**Nuclear fraction versus whole-cell input in embryonic mouse neural stem cells (rows 1–251 of 4526)**

Embryonic day 12 mouse neural stem cells were fractionated, and the nuclear fraction was compared with the unfractionated whole-cell lysate by label-free data-independent mass spectrometry. Proteins higher in the nuclear fraction are enriched in nuclei relative to the cell as a whole.

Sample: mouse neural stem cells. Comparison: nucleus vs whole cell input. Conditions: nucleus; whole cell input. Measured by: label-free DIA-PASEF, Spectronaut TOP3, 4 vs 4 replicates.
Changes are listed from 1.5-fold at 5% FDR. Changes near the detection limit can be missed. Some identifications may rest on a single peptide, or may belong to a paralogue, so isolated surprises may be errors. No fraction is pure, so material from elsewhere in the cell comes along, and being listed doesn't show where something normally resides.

Of 8344 proteins tested, 2180 were higher and 2346 lower in “nucleus” than in “whole cell input”.

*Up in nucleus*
Gene	Accession	Protein	Factor	Consistent replicates
Macroh2a1	Q9QZQ8	Core histone macro-H2A.1	180×	4/4
Top2b	Q64511	DNA topoisomerase 2-beta	130×	4/4
Macroh2a2	Q8CCK0	Core histone macro-H2A.2	110×	4/4
H2ax	P27661	Histone H2AX	82×	4/4
Top2a	Q01320	DNA topoisomerase 2-alpha	66×	4/4
H2ac21	Q64522	Histone H2A type 2-B	64×	4/4
Sh3bp5	Q9Z131	SH3 domain-binding protein 5	60×	4/4
Tp53bp1	P70399	TP53-binding protein 1	38×	4/4
Rnaseh1	O70338	Ribonuclease H1	33×	4/4
Cd9	P40240	CD9 antigen	30×	4/4
H4c1	P62806	Histone H4	30×	4/4
Hmgn3	Q9DCB1	High mobility group nucleosome-binding domain-containing protein 3	29×	4/4
Phip	Q8VDD9	PH-interacting protein	28×	4/4
Phf14	Q9D4H9	PHD finger protein 14	26×	4/4
Mecp2	Q9Z2D6	Methyl-CpG-binding protein 2	24×	4/4
Znf280c	Q6P3Y5	Zinc finger protein 280C	23×	4/4
Rnf213	E9Q555	E3 ubiquitin-protein ligase RNF213	22×	4/4
Mdc1	Q5PSV9	Mediator of DNA damage checkpoint protein 1	22×	4/4
Psip1	Q99JF8	PC4 and SFRS1-interacting protein	21×	4/4
Ahctf1	Q8CJF7	Protein ELYS	21×	4/4
Hmga2	P52927	High mobility group protein HMGI-C	18×	4/4
Hmga1	P17095	High mobility group protein HMG-I/HMG-Y	17×	4/4
Baz1b	Q9Z277	Tyrosine-protein kinase BAZ1B	17×	4/4
Rif1	Q6PR54	Telomere-associated protein RIF1	17×	4/4
Mki67	E9PVX6	Proliferation marker protein Ki-67	17×	4/4
Ctdspl2	Q8BG15	CTD small phosphatase-like protein 2	16×	4/4
Hdgfl3	Q9JMG7	Hepatoma-derived growth factor-related protein 3	16×	4/4
Nop56	Q9D6Z1	Nucleolar protein 56	15×	4/4
Galt	Q03249	Galactose-1-phosphate uridylyltransferase	15×	2/2
Mbd2	Q9Z2E1	Methyl-CpG-binding domain protein 2	14×	4/4
Cgn	P59242	Cingulin	14×	4/4
Brd1	G5E8P1	Bromodomain-containing protein 1	13×	4/4
Dnmt3a	O88508	DNA (cytosine-5)-methyltransferase 3A	13×	4/4
H3c2	P84228	Histone H3.2	13×	4/4
Cenpv	Q9CXS4	Centromere protein V	13×	4/4
H3c1	P68433	Histone H3.1	12×	4/4
Smarca5	Q91ZW3	SWI/SNF-related matrix-associated actin-dependent regulator of chromatin subfamily A member 5	12×	4/4
Fbl	P35550	rRNA 2'-O-methyltransferase fibrillarin	12×	4/4
Khdrbs3	Q9R226	KH domain-containing, RNA-binding, signal transduction-associated protein 3	12×	4/4
Actr6	Q9D864	Actin-related protein 6	12×	4/4
Hmgn2	P09602	Non-histone chromosomal protein HMG-17	12×	4/4
Thoc2	B1AZI6	THO complex subunit 2	12×	4/4
Numa1	E9Q7G0	Nuclear mitotic apparatus protein 1	12×	4/4
Tasor2	Q5DTT3	Protein TASOR 2	11×	4/4
Zmynd11	Q8R5C8	Zinc finger MYND domain-containing protein 11	11×	4/4
Nop58	Q6DFW4	Nucleolar protein 58	10×	4/4
Top1	Q04750	DNA topoisomerase 1	10×	4/4
Kdm1b	Q8CIG3	Lysine-specific histone demethylase 1B	10×	4/4
Cbx5	Q61686	Chromobox protein homolog 5	10×	4/4
Dnttip2	Q8R2M2	Deoxynucleotidyltransferase terminal-interacting protein 2	10×	4/4
Zfx	P17012	Zinc finger X-chromosomal protein	10×	4/4
Vrk1	Q80X41	Serine/threonine-protein kinase VRK1	10×	4/4
Wdr43	Q6ZQL4	WD repeat-containing protein 43	9.8×	4/4
Sirt6	P59941	NAD-dependent protein deacylase sirtuin-6	9.8×	4/4
Raly	Q64012	RNA-binding protein Raly	9.8×	4/4
Thoc1	Q8R3N6	THO complex subunit 1	9.7×	4/4
Ctcf	Q61164	Transcriptional repressor CTCF	9.7×	4/4
Bcl11b	Q99PV8	B-cell lymphoma/leukemia 11B	9.7×	4/4
E4f1	Q8CCE9	Transcription factor E4F1	9.7×	4/4
Hmg20a	Q9DC33	High mobility group protein 20A	9.6×	4/4
Kdm2a	P59997	Lysine-specific demethylase 2A	9.6×	4/4
Zbtb14	Q08376	Zinc finger and BTB domain-containing protein 14	9.6×	4/4
Supt16h	Q920B9	FACT complex subunit SPT16	9.5×	4/4
Q80X32	Q80X32	UPF0461 protein C5orf24 homolog	9.4×	4/4
Smarcc1	P97496	SWI/SNF complex subunit SMARCC1	9.4×	4/4
Cacna1s	Q02789	Voltage-dependent L-type calcium channel subunit alpha-1S	9.3×	4/4
Ddx21	Q9JIK5	Nucleolar RNA helicase 2	9×	4/4
Rbmx	Q9WV02	RNA-binding motif protein, X chromosome	8.8×	4/4
Xpc	P51612	DNA repair protein complementing XP-C cells homolog	8.7×	4/4
Dmap1	Q9JI44	DNA methyltransferase 1-associated protein 1	8.7×	4/4
Hnrnpc	Q9Z204	Heterogeneous nuclear ribonucleoproteins C1/C2	8.7×	4/4
Supt6h	Q62383	Transcription elongation factor SPT6	8.6×	4/4
Trim71	Q1PSW8	E3 ubiquitin-protein ligase TRIM71	8.5×	4/4
Sp3	O70494	Transcription factor Sp3	8.4×	4/4
Hnrnpl	Q8R081	Heterogeneous nuclear ribonucleoprotein L	8.3×	4/4
Pwp2	Q8BU03	Periodic tryptophan protein 2 homolog	8.3×	4/4
Hmgn5	Q9JL35	High mobility group nucleosome-binding domain-containing protein 5	8.3×	4/4
Chd4	Q6PDQ2	Chromodomain-helicase-DNA-binding protein 4	8.1×	4/4
Vrk3	Q8K3G5	Serine/threonine-protein kinase VRK3	8.1×	4/4
Mta1	Q8K4B0	Metastasis-associated protein MTA1	8.1×	4/4
Chd7	A2AJK6	Chromodomain-helicase-DNA-binding protein 7	8.1×	4/4
Epc2	Q8C0I4	Enhancer of polycomb homolog 2	8×	4/4
Smarca4	Q3TKT4	SWI/SNF-related matrix-associated actin-dependent regulator of chromatin subfamily A member 4	7.9×	4/4
Znf280d	Q68FE8	Zinc finger protein 280D	7.8×	4/4
Pbrm1	Q8BSQ9	Protein polybromo-1	7.8×	4/4
Brd3	Q8K2F0	Bromodomain-containing protein 3	7.8×	4/4
Thoc5	Q8BKT7	THO complex subunit 5 homolog	7.7×	4/4
Zc3hav1	Q3UPF5	Zinc finger CCCH-type antiviral protein 1	7.7×	4/4
Spin4	Q8K1L2	Spindlin-4	7.7×	4/4
Dkc1	Q9ESX5	H/ACA ribonucleoprotein complex subunit DKC1	7.6×	4/4
Brd8	Q8R3B7	Bromodomain-containing protein 8	7.6×	4/4
Banf1	O54962	Barrier-to-autointegration factor	7.6×	4/4
Smarcd3	Q6P9Z1	SWI/SNF-related matrix-associated actin-dependent regulator of chromatin subfamily D member 3	7.5×	4/4
Smarcb1	Q9Z0H3	SWI/SNF-related matrix-associated actin-dependent regulator of chromatin subfamily B member 1	7.5×	4/4
Tfap2c	Q61312	Transcription factor AP-2 gamma	7.5×	4/4
Mta2	Q9R190	Metastasis-associated protein MTA2	7.4×	4/4
Smarcd2	Q99JR8	SWI/SNF-related matrix-associated actin-dependent regulator of chromatin subfamily D member 2	7.3×	4/4

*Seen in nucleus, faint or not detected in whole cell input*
Gene	Accession	Name	Replicates detected
Hist1h2af	Q8CGP5	Histone H2A type 1-F	4/4
Synpo2l	Q8BWB1	Synaptopodin 2-like protein	4/4
Cenpl	Q3U3S3	Centromere protein L	4/4
Nfic	P70255	Nuclear factor 1 C-type	4/4
Cenpw	Q3URR0	Centromere protein W	4/4
Taf4b	G5E8Z2	Transcription initiation factor TFIID subunit 4B	4/4
Spin2c	Q6NVE3	Spindlin-2C	4/4
Mafk	Q61827	Transcription factor MafK	4/4
Kmt5c	Q6Q783	Histone-lysine N-methyltransferase KMT5C	4/4

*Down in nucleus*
Gene name	Accession	Name	Factor	Consistent replicates
Cradd	O88843	Death domain-containing protein CRADD	39×	2/2
Pggt1b	Q8BUY9	Geranylgeranyl transferase type-1 subunit beta	24×	2/2
Noxa1	Q8CJ00	NADPH oxidase activator 1	24×	2/2
Pcyt1b	Q811Q9	Choline-phosphate cytidylyltransferase B	23×	3/3
Pbp2	Q8VIN1	Phosphatidylethanolamine-binding protein 2	22×	2/2
Hint1	P70349	Adenosine 5'-monophosphoramidase HINT1	18×	4/4
Adh5	P28474	Alcohol dehydrogenase class-3	18×	4/4
Scrn2	Q8VCA8	Secernin-2	18×	4/4
Scrn1	Q9CZC8	Secernin-1	18×	4/4
Pgpep1	Q9ESW8	Pyroglutamyl-peptidase 1	17×	3/3
Pebp1	P70296	Phosphatidylethanolamine-binding protein 1	17×	4/4
Rad54b	Q6PFE3	DNA repair and recombination protein RAD54B	17×	4/4
Dus1l	Q8C2P3	tRNA-dihydrouridine(16/17) synthase [NAD(P)(+)]-like	16×	2/2
Dck	P43346	Deoxycytidine kinase	16×	4/4
Park7	Q99LX0	Parkinson disease protein 7 homolog	16×	4/4
Ankrd44	B2RXR6	Serine/threonine-protein phosphatase 6 regulatory ankyrin repeat subunit B	15×	2/2
Adk	P55264	Adenosine kinase	15×	4/4
Uba2	Q9Z1F9	SUMO-activating enzyme subunit 2	15×	4/4
Impa1	O55023	Inositol monophosphatase 1	15×	4/4
Pfn2	Q9JJV2	Profilin-2	14×	4/4
Ptma	P26350	Prothymosin alpha	13×	4/4
Pafah1b3	Q61205	Platelet-activating factor acetylhydrolase IB subunit alpha1	13×	4/4
Acat2	Q8CAY6	Acetyl-CoA acetyltransferase, cytosolic	13×	4/4
Hdac8	Q8VH37	Histone deacetylase 8	13×	3/3
Gsto1	O09131	Glutathione S-transferase omega-1	12×	4/4
Mvd	Q99JF5	Diphosphomevalonate decarboxylase	12×	4/4
Zyx	Q62523	Zyxin	12×	4/4
Tbcb	Q9D1E6	Tubulin-folding cofactor B	12×	4/4
Mif	P34884	Macrophage migration inhibitory factor	12×	4/4
Stmn1	P54227	Stathmin	12×	4/4
Nasp	Q99MD9	Nuclear autoantigenic sperm protein	12×	4/4
Mapk11	Q9WUI1	Mitogen-activated protein kinase 11	12×	4/4
Gapdh	P16858	Glyceraldehyde-3-phosphate dehydrogenase	12×	4/4
Aco1	P28271	Cytoplasmic aconitate hydratase	12×	4/4
Spr	Q64105	Sepiapterin reductase	12×	4/4
Sae1	Q9R1T2	SUMO-activating enzyme subunit 1	12×	4/4
Psat1	Q99K85	Phosphoserine aminotransferase	12×	4/4
Pbk	Q9JJ78	Lymphokine-activated killer T-cell-originated protein kinase	12×	4/4
Tkfc	Q8VC30	Triokinase/FMN cyclase	11×	4/4
Pfas	Q5SUR0	Phosphoribosylformylglycinamidine synthase	11×	4/4
Hmgcs1	Q8JZK9	Hydroxymethylglutaryl-CoA synthase, cytoplasmic	11×	4/4
Taldo1	Q93092	Transaldolase	11×	4/4
Ddah1	Q9CWS0	N(G),N(G)-dimethylarginine dimethylaminohydrolase 1	11×	4/4
Nmral1	Q8K2T1	NmrA-like family domain-containing protein 1	11×	4/4
Pea15	Q62048	Astrocytic phosphoprotein PEA-15	11×	4/4
Arhgef18	Q6P9R4	Rho guanine nucleotide exchange factor 18	11×	4/4
Uba6	Q8C7R4	Ubiquitin-like modifier-activating enzyme 6	11×	4/4
Umps	P13439	Uridine 5'-monophosphate synthase	11×	4/4
Fabp7	P51880	Fatty acid-binding protein, brain	11×	4/4
Akr1b1	P45376	Aldo-keto reductase family 1 member B1	11×	4/4
Pgm1	Q9D0F9	Phosphoglucomutase-1	11×	4/4
Anp32a	O35381	Acidic leucine-rich nuclear phosphoprotein 32 family member A	11×	4/4
Casp6	O08738	Caspase-6	11×	4/4
Shmt1	P50431	Serine hydroxymethyltransferase, cytosolic	11×	4/4
Dcps	Q9DAR7	m7GpppX diphosphatase	10×	4/4
Galk1	Q9R0N0	Galactokinase	10×	4/4
Ciapin1	Q8WTY4	Anamorsin	10×	4/4
Uchl1	Q9R0P9	Ubiquitin carboxyl-terminal hydrolase isozyme L1	10×	4/4
Fabp5	Q05816	Fatty acid-binding protein 5	10×	4/4
Mtap	Q9CQ65	S-methyl-5'-thioadenosine phosphorylase	10×	4/4
Aacs	Q9D2R0	Acetoacetyl-CoA synthetase	10×	4/4
Tpi1	P17751	Triosephosphate isomerase	10×	4/4
Nae1	Q8VBW6	NEDD8-activating enzyme E1 regulatory subunit	10×	4/4
Gstm5	P48774	Glutathione S-transferase Mu 5	10×	4/4
Prep	Q9QUR6	Prolyl endopeptidase	10×	4/4
Adi1	Q99JT9	Acireductone dioxygenase	10×	3/3
Smap	Q9R0P4	Small acidic protein	10×	4/4
Mat2a	Q3THS6	S-adenosylmethionine synthase isoform type-2	10×	4/4
Nt5c	Q9JM14	5'(3')-deoxyribonucleotidase, cytosolic type	9.9×	4/4
Dbi	P31786	Acyl-CoA-binding protein	9.9×	4/4
Otub1	Q7TQI3	Ubiquitin thioesterase OTUB1	9.7×	4/4
Ube2l3	P68037	Ubiquitin-conjugating enzyme E2 L3	9.7×	4/4
Fdps	Q920E5	Farnesyl pyrophosphate synthase	9.7×	4/4
Mdh1	P14152	Malate dehydrogenase, cytoplasmic	9.7×	4/4
Bcat1	P24288	Branched-chain-amino-acid aminotransferase, cytosolic	9.6×	4/4
Dhfr	P00375	Dihydrofolate reductase	9.6×	4/4
Atg13	Q91YI1	Autophagy-related protein 13	9.6×	2/2
Gdi1	P50396	Rab GDP dissociation inhibitor alpha	9.5×	4/4
Rnf114	Q9ET26	E3 ubiquitin-protein ligase RNF114	9.5×	4/4
Psmd9	Q9CR00	26S proteasome non-ATPase regulatory subunit 9	9.5×	4/4
Adsl	P54822	Adenylosuccinate lyase	9.5×	4/4
Clic4	Q9QYB1	Chloride intracellular channel protein 4	9.5×	4/4
Mpi	Q924M7	Mannose-6-phosphate isomerase	9.4×	4/4
Ahcy	P50247	Adenosylhomocysteinase	9.4×	4/4
Nxn	P97346	Nucleoredoxin	9.3×	4/4
Pafah1b2	Q61206	Platelet-activating factor acetylhydrolase IB subunit alpha2	9.3×	4/4
Mapk12	O08911	Mitogen-activated protein kinase 12	9.3×	3/3
Mat2b	Q99LB6	Methionine adenosyltransferase 2 subunit beta	9.3×	4/4
Lta4h	P24527	Leukotriene A-4 hydrolase	9.3×	4/4
Acy1	Q99JW2	Aminoacylase-1	9.2×	4/4
Fscn1	Q61553	Fascin	9.2×	4/4
Pgls	Q9CQ60	6-phosphogluconolactonase	9.2×	4/4
Rrm1	P07742	Ribonucleoside-diphosphate reductase large subunit	9.1×	4/4
Glrx3	Q9CQM9	Glutaredoxin-3	9.1×	4/4
Glo1	Q9CPU0	Lactoylglutathione lyase	9×	4/4
Pgam1	Q9DBJ1	Phosphoglycerate mutase 1	9×	4/4
Aprt	P08030	Adenine phosphoribosyltransferase	9×	4/4
Gpi	P06745	Glucose-6-phosphate isomerase	9×	4/4

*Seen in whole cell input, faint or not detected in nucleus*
Gene name	Accession	Description	Replicates detected
Pde4d	Q01063	3',5'-cyclic-AMP phosphodiesterase 4D	4/4
Dnajb2	Q9QYI5	DnaJ homolog subfamily B member 2	4/4
Chmp1b2	Q9CQD4	Charged multivesicular body protein 1B2	4/4
Mapda	Q80SY6	N6-Methyl-AMP deaminase	4/4
Wdr54	Q9R0D8	WD repeat-containing protein 54	4/4
Mat1a	Q91X83	S-adenosylmethionine synthase isoform type-1	4/4
Trmt10a	Q8C1Z8	tRNA methyltransferase 10 homolog A	4/4
Efna2	P52801	Ephrin-A2	4/4
Mettl5	Q8K1A0	rRNA N(6)-adenosine-methyltransferase METTL5	4/4
Pus3	Q9JI38	tRNA pseudouridine(38/39) synthase	4/4
Cstb	Q62426	Cystatin-B	4/4
Lrrc63	A6H694	Leucine-rich repeat-containing protein 63	4/4
Npas2	P97460	Neuronal PAS domain-containing protein 2	4/4
Lancl3	Q8CD19	LanC-like protein 3	4/4
Apba3	O88888	Amyloid-beta A4 precursor protein-binding family A member 3	4/4
Bcl9l	Q67FY2	B-cell CLL/lymphoma 9-like protein	4/4
Pcbd1	P61458	Pterin-4-alpha-carbinolamine dehydratase	4/4
Crppa	Q5RJG7	D-ribitol-5-phosphate cytidylyltransferase	4/4
Selenbp1	P17563	Methanethiol oxidase	4/4
Mindy3	Q9CV28	Ubiquitin carboxyl-terminal hydrolase MINDY-3	4/4
Rnasek	Q8K3C0	Ribonuclease kappa	4/4
Mmachc	Q9CZD0	Cyanocobalamin reductase / alkylcobalamin dealkylase	4/4
Ube2q2	Q8K2Z8	Ubiquitin-conjugating enzyme E2 Q2	4/4
Lto1	Q8CH62	Protein LTO1 homolog	4/4
Dnal1	Q05A62	Dynein axonemal light chain 1	4/4
Tpk1	Q9R0M5	Thiamine pyrophosphokinase 1	4/4
Rcan1	Q9JHG6	Calcipressin-1	4/4
Relb	Q04863	Transcription factor RelB	4/4
Rnf14	Q9JI90	E3 ubiquitin-protein ligase RNF14	4/4
Nmnat3	Q99JR6	Nicotinamide/nicotinic acid mononucleotide adenylyltransferase 3	4/4
Trmt44	Q9D2Q2	Probable tRNA (uracil-O(2)-)-methyltransferase	4/4
Gdpgp1	Q3TLS3	GDP-D-glucose phosphorylase 1	4/4
Phkg2	Q9DB30	Phosphorylase b kinase gamma catalytic chain, liver/testis isoform	4/4
Tsen54	Q8C2A2	tRNA-splicing endonuclease subunit Sen54	4/4
Rabepk	Q8VCH5	Rab9 effector protein with kelch motifs	4/4
Nrbf2	Q8VCQ3	Nuclear receptor-binding factor 2	4/4
Ube3d	Q8BX13	E3 ubiquitin-protein ligase E3D	4/4
Dus4l	Q32M08	tRNA-dihydrouridine(20a/20b) synthase [NAD(P)+]-like	4/4
Ap5m1	Q8BJ63	AP-5 complex subunit mu-1	4/4
Stard10	Q9JMD3	START domain-containing protein 10	4/4
Pter	Q60866	N-acetyltaurine hydrolase	4/4
Eif5a2	Q8BGY2	Eukaryotic translation initiation factor 5A-2	4/4
Dtwd1	Q9D8U7	tRNA-uridine aminocarboxypropyltransferase 1	4/4
Ndor1	A2AI05	NADPH-dependent diflavin oxidoreductase 1	4/4
Alk	P97793	ALK tyrosine kinase receptor	4/4
Dusp28	Q8BTR5	Dual specificity phosphatase 28	4/4
Gapdhs	Q64467	Glyceraldehyde-3-phosphate dehydrogenase, testis-specific	4/4

Histone variants, topoisomerases, DNA-damage proteins (Tp53bp1, Mdc1, Rif1), Mecp2 and the HMGA proteins are most enriched in nuclei, while small cytosolic enzymes such as Pebp1, Hint1, Adk and Park7 are depleted. Nuclear preparations carry some membrane and cytoskeletal material, so enrichment of membrane proteins such as Cd9 should not be read as nuclear localisation.